## Caenorhabditis elegans CELE_T10H10.2 Sulfhydryl oxidase

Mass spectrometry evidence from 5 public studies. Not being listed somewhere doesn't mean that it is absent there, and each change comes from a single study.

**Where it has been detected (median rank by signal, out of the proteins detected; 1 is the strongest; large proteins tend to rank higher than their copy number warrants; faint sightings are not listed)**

young adult — #890 of 4900 (1 study)
whole organism — #3100 of 5300 (1 study)

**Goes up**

whole daf-2(e1370) mutant Caenorhabditis elegans larvae; L3 larvae (exiting dauer) vs dauer larvae: quantified only in L3 larva (n=3)
whole adult C. elegans worms; day 15 vs day 1 of adulthood, wild type: 1.7× (n=4)
whole adult Caenorhabditis elegans worms fed E. coli HT115; tif-1A RNAi vs control RNAi at adult day 12: 1.7× (n=5)